**LOC100812251 (PMEI domain-containing protein) in Glycine max [I1KQ89]**

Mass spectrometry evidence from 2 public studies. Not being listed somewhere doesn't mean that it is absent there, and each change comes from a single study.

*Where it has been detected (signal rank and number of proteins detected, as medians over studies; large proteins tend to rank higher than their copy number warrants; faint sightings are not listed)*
- root: #740 of 5500 (1 study)
- leaf: #3500 of 7200 (1 study)

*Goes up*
- flooding (2 days) vs non-flooded, in mutant line, in roots including hypocotyl of 4-day-old soybean seedlings, flooding-tolerant mutant line: 1.6-fold (n=3)